Title: Oryza sativa NADH dehydrogenase [ubiquinone] flavoprotein 2, mitochondrial (OsJ_19146)

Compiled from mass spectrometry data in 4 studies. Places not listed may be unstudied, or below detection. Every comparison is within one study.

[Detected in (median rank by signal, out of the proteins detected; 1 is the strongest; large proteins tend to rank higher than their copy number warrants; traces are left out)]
• leaf  rank 930 of 7800 (3 studies, 750 to 2500)
• cultured cells  rank 670 of 1900 (1 study)
• seed  rank 1700 of 6000 (1 study)

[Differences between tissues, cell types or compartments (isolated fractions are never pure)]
• seed vs leaf [Oryza sativa]: 2× lower (n=3)